**C2 (Complement C2), Equus caballus**

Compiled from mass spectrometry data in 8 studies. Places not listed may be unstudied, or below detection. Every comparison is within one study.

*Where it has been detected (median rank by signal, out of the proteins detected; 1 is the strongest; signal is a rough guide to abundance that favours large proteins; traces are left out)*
  blood serum | rank 10 of 20 (1 study)
  deep digital flexor tendon | rank 360 of 3900 (1 study)
  superficial digital flexor tendon | rank 410 of 4600 (1 study)
  common digital extensor tendon | rank 600 of 3800 (1 study)
  left atrium | rank 810 of 3100 (3 studies, 520 to 1400)
  right atrium | rank 930 of 3900 (2 studies, 510 to 1300)
  articular cartilage | rank 850 of 3000 (1 study)
  synovial fluid | rank 430 of 670 (1 study)
  right ventricle | rank 1400 of 4600 (1 study)
  left ventricle | rank 1300 of 3600 (2 studies, 830 to 1800)

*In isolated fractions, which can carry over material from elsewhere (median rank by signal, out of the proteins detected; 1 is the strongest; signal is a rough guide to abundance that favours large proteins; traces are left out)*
  blood plasma, depleted of abundant proteins | rank 61 of 930 (1 study)

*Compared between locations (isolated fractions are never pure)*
  Equus caballus; deep digital flexor tendon vs common digital extensor tendon: 1.9-fold higher (n=19)
  Equus caballus; superficial digital flexor tendon vs common digital extensor tendon: 1.7-fold higher (n=19)